== Calcium/calmodulin-dependent protein kinase II inhibitor 1 (Camk2n1) in Mus musculus ==

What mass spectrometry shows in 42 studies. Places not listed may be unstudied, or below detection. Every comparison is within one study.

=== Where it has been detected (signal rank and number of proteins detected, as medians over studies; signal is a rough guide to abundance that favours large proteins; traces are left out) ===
cerebral cortex  rank 2300 of 6600 (9 studies, middle half 1700 to 2800)
dentate gyrus  rank 2000 of 4700 (1 study)
cortex  rank 2200 of 4200 (1 study)
brain  rank 3000 of 6000 (16 studies, middle half 2300 to 4200)
striatum  rank 2800 of 5100 (2 studies, 2700 to 2800)
hippocampal CA pyramidal cell layer  rank 2400 of 3800 (1 study)
hippocampus  rank 3000 of 5500 (9 studies, middle half 2300 to 3400)
dentate gyrus granule cell layer  rank 2500 of 3700 (1 study)
prefrontal cortex  rank 3700 of 6300 (2 studies, 3500 to 3900)
astrocytes  rank 3900 of 6200 (1 study)
retina  rank 5300 of 7700 (1 study)

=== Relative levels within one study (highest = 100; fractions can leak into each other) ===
cerebral cortex 100, hippocampus 38, cerebellum 23
frontal cortex 100, olfactory bulb 58, hippocampus 54, striatum 35, down to cerebellum 18

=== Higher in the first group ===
brain of C57BL/6J mice; 4 weeks vs 1 week of age: 2.3x (n=9)

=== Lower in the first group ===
corpus callosum of mice; lysolecithin lesion at 7 dpi vs no injection: 1.8x (n=4)
primary hepatocytes isolated from liver of adult male C57BL/6NTac mice and 2D-cultured vs liver of adult male C57BL/6NTac mice; 24 h 2D culture of primary hepatocytes vs whole liver: quantified only in Liver (n=8)

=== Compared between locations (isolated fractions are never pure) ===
Mus musculus; cerebellum vs frontal cortex: 5.6x lower (n=8)
Mus musculus; hippocampus vs cerebral cortex: 2.6x lower (n=16)